**Beta-2-glycoprotein 1 (APOH), Homo sapiens (entries 1 to 170 of 341)**

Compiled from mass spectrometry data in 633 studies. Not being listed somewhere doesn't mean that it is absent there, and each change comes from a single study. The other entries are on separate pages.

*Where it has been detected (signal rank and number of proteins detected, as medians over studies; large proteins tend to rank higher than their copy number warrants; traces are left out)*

- aortic valve	#37 of 3800 (1 study)
- bronchoalveolar lavage fluid (Homo sapiens with Severe acute respiratory syndrome coronavirus 2)	#25 of 720 (1 study)
- decidua	#42 of 1900 (1 study)
- thoracic aorta	#88 of 6800 (1 study)
- surgical drain fluid	#45 of 1700 (1 study)
- platelet-rich fibrin	#16 of 180 (1 study)
- carotid artery	#44 of 1200 (2 studies, 34 to 54)
- gingival crevicular fluid (Homo sapiens with microbial community)	#64 of 2500 (1 study)
- aqueous humor	#37 of 700 (7 studies, 29 to 58)
- bronchoalveolar lavage fluid	#63 of 1800 (5 studies, 29 to 270)
- femoral artery	#99 of 3600 (1 study)
- follicular fluid	#41 of 590 (2 studies, 27 to 55)
- lymph node perfusate	#68 of 1500 (1 study)
- drain fluid	#68 of 1500 (1 study)
- liver metastasis	#150 of 7000 (1 study)
- amniotic fluid	#75 of 1700 (2 studies, 66 to 84)
- blood plasma (Homo sapiens with Severe acute respiratory syndrome coronavirus 2)	#31 of 290 (1 study)
- seroma fluid	#27 of 210 (1 study)
- seminal vesicle	#80 of 1800 (1 study)
- dental pulp	#56 of 870 (1 study)
- IVF culture medium	#18 of 88 (1 study)
- vitreous humor	#46 of 560 (3 studies, 42 to 61)
- chorionic villus	#51 of 680 (1 study)
- cerebrospinal fluid	#54 of 680 (34 studies, middle half 44 to 78)
- sonicate fluid	#89 of 1900 (2 studies, 58 to 120)
- blood serum	#38 of 310 (38 studies, middle half 29 to 47)
- mural thrombus	#100 of 1700 (1 study)
- blood plasma	#44 of 310 (80 studies, middle half 30 to 59)
- gingival crevicular fluid	#82 of 880 (1 study)
- wound fluid	#78 of 750 (1 study)
- pancreatic tumor	#210 of 5100 (4 studies, 91 to 700)
- synovial fluid	#53 of 310 (3 studies, 40 to 73)
- paraganglioma	#180 of 3500 (1 study)
- urine	#82 of 700 (16 studies, middle half 51 to 120)
- synovial membrane	#260 of 7000 (1 study)
- exhaled breath condensate (Homo sapiens with Mycobacterium tuberculosis)	#50 of 240 (1 study)
- metastatic pancreatic ductal adenocarcinoma tumor	#270 of 7000 (1 study)
- right atrial appendage	#210 of 3900 (1 study)
- abdominal aorta	#82 of 600 (1 study)
- cerebrospinal fluid (Homo sapiens with Streptococcus pneumoniae)	#45 of 160 (1 study)
- cord blood plasma	#44 of 150 (1 study)
- lymph node	#160 of 2000 (1 study)
- urinary bladder	#200 of 3100 (2 studies, 200 to 210)
- epidermis	#140 of 1400 (2 studies, 57 to 230)
- liver perfusate	#49 of 170 (1 study)
- dermis	#150 of 1500 (2 studies, 140 to 150)
- prostate	#190 of 2500 (5 studies, 110 to 3400)
- uterine fluid	#200 of 2400 (1 study)
- breast	#200 of 2600 (5 studies, 100 to 920)
- left atrium	#290 of 5300 (1 study)
- thyroid	#180 of 1900 (3 studies, 57 to 250)
- bile	#180 of 2000 (2 studies, 160 to 200)
- outer annulus fibrosus	#160 of 1500 (1 study)
- kidney tubules	#290 of 5000 (1 study)
- anus	#220 of 2600 (1 study)
- nasal secretions	#160 of 1400 (1 study)
- head and neck squamous cell carcinoma tumor	#420 of 9200 (1 study)
- tear fluid	#220 of 2400 (7 studies, 200 to 390)
- ovarian tumor	#400 of 7300 (3 studies, 240 to 1000)
- dermal interstitial fluid	#170 of 1300 (1 study)
- mammary gland	#150 of 950 (1 study)
- thrombus	#210 of 1800 (2 studies, 190 to 230)
- heart	#330 of 4200 (3 studies, 300 to 340)
- right atrium	#370 of 5200 (2 studies, 310 to 430)
- tumor interstitial fluid	#240 of 2200 (1 study)
- muscle-tendon tissue	#290 of 3000 (1 study)
- articular cartilage	#320 of 3800 (2 studies, 120 to 520)
- breast milk	#110 of 460 (1 study)
- sural nerve	#160 of 920 (1 study)
- skin	#270 of 2400 (14 studies, middle half 160 to 500)
- lung	#300 of 3100 (11 studies, middle half 150 to 670)
- sputum	#200 of 1400 (4 studies, 140 to 930)
- pleura	#410 of 5500 (1 study)
- craniopharyngioma	#330 of 3600 (1 study)
- bone marrow plasma cells	#300 of 2800 (1 study)
- subcutaneous adipose tissue	#320 of 3100 (4 studies, 140 to 950)
- thyroid gland	#380 of 4000 (1 study)
- interventricular septum	#450 of 5400 (1 study)
- exhaled breath condensate	#100 of 270 (1 study)
- blood	#190 of 950 (3 studies, 110 to 210)
- tear fluid and conjunctival cells	#210 of 1100 (1 study)
- oral squamous cell carcinoma	#430 of 4600 (1 study)
- intestine	#300 of 2200 (1 study)
- infrarenal aorta	#320 of 2300 (1 study)
- colon mucosa	#410 of 3700 (4 studies, 340 to 450)
- ovarian carcinoma	#450 of 4400 (1 study)
- coronary artery	#210 of 880 (1 study)
- trigeminal ganglion	#340 of 2300 (1 study)
- left ventricle	#510 of 5000 (5 studies, 420 to 1800)
- glioblastoma	#340 of 2300 (3 studies, 280 to 1200)
- kidney tubulointerstitium	#620 of 6800 (1 study)
- lymph	#120 of 250 (1 study)
- NP/inner annulus fibrosus	#240 of 990 (1 study)
- colon submucosa/wall	#420 of 3000 (1 study)
- adrenal medulla	#390 of 2400 (1 study)
- uterosacral ligament	#240 of 870 (1 study)
- left atrial appendage	#380 of 2200 (1 study)
- chorionic villi	#280 of 1100 (2 studies, 140 to 420)
- saliva (microbial community with Homo sapiens)	#280 of 1100 (1 study)
- meningioma	#340 of 1600 (2 studies, 140 to 540)
- saliva	#240 of 770 (11 studies, middle half 180 to 290)
- glomeruli	#350 of 1600 (3 studies, 330 to 500)
- carotid atherosclerotic plaque	#480 of 3000 (2 studies, 89 to 880)
- inner annulus fibrosus	#280 of 970 (1 study)
- skull	#600 of 4200 (2 studies, 530 to 660)
- kidney cortex	#650 of 4600 (2 studies, 260 to 1000)
- nucleus pulposus	#280 of 830 (1 study)
- frontal lobe	#540 of 3000 (1 study)
- liver	#690 of 4800 (18 studies, middle half 590 to 940)
- arterial media	#260 of 670 (1 study)
- occipital artery	#660 of 4200 (1 study)
- visceral adipose tissue	#480 of 2300 (3 studies, 270 to 520)
- colon	#670 of 4300 (9 studies, middle half 520 to 1100)
- bile duct	#310 of 880 (1 study)
- pancreatic tumor stroma	#460 of 1900 (1 study)
- appendix	#480 of 2000 (1 study)
- adrenal gland	#840 of 6300 (3 studies, 250 to 2000)
- intervertebral disc	#400 of 1400 (1 study)
- pancreatic stroma	#830 of 5300 (1 study)
- meninges	#600 of 2800 (2 studies, 580 to 610)
- temporal artery	#730 of 4200 (1 study)
- lung tumor	#790 of 4700 (5 studies, 350 to 1600)
- cerebral thrombus	#270 of 530 (1 study)
- red blood cells	#320 of 740 (2 studies, 300 to 340)
- tonsil	#720 of 3600 (2 studies, 110 to 1300)
- metastatic tumor	#550 of 2100 (1 study)
- ileum	#740 of 3500 (1 study)
- anterior lens capsule	#930 of 5500 (1 study)
- hepatocyte spheroids	#740 of 3400 (2 studies, 200 to 1300)
- placenta	#580 of 2000 (2 studies, 490 to 670)
- ovary	#790 of 3600 (2 studies, 76 to 1500)
- umbilical artery	#290 of 500 (1 study)
- medulloblastoma	#1200 of 7700 (2 studies, 390 to 2000)
- myocardium	#720 of 2800 (1 study)
- amnion	#620 of 2100 (1 study)
- endometrium	#850 of 4000 (1 study)
- epithelium overlying fibroblastic foci	#690 of 2500 (1 study)
- primary hepatocytes	#980 of 4900 (3 studies, 790 to 1200)
- intermediate monocytes	#900 of 4100 (1 study)
- kidney	#780 of 3100 (8 studies, middle half 490 to 880)
- buccal epithelial cells	#300 of 440 (1 study)
- semen	#510 of 1300 (2 studies, 190 to 820)
- nasal mucosa	#740 of 2400 (2 studies, 450 to 1000)
- pancreatic islets	#1100 of 5200 (2 studies, 640 to 1500)
- colorectal tumor	#970 of 4000 (5 studies, 450 to 3300)
- vertebra	#1200 of 5700 (1 study)
- glomerulus	#660 of 1800 (4 studies, 580 to 810)
- gingiva	#600 of 1400 (1 study)
- heart left ventricle	#900 of 3100 (5 studies, 450 to 1300)
- esophagus	#760 of 2100 (3 studies, 560 to 1000)
- high-grade glioma	#960 of 3500 (2 studies, 440 to 1500)
- platelets	#920 of 3100 (5 studies, 480 to 1400)
- left ventricle myocardium	#870 of 2700 (3 studies, 400 to 1800)
- breast lobules	#510 of 900 (1 study)
- liver spheroids	#1000 of 3700 (2 studies, 1000 to 1100)
- pancreatic neuroendocrine neoplasm	#1400 of 7000 (1 study)
- blood platelets	#1000 of 3200 (3 studies, 980 to 2000)
- hepatocytes	#1200 of 4100 (7 studies, 690 to 1900)
- jejunal mucosa	#1500 of 6400 (1 study)
- mitral valve	#990 of 3000 (1 study)
- skull bone marrow	#1200 of 4300 (1 study)
- skeletal muscle	#890 of 2300 (14 studies, middle half 750 to 950)
- fibroblastic foci	#970 of 2700 (1 study)
- oral squamous cell carcinoma tissue	#800 of 1700 (1 study)
- pelvis	#1400 of 5400 (1 study)
- motor cortex	#1100 of 3000 (1 study)
- intervertebral disc (Homo sapiens with Mycobacterium tuberculosis)	#740 of 1400 (1 study)
- melanoma	#1600 of 6100 (2 studies, 1100 to 2100)
- testis	#980 of 2000 (1 study)
- medulloblastoma tumor	#2000 of 8300 (1 study)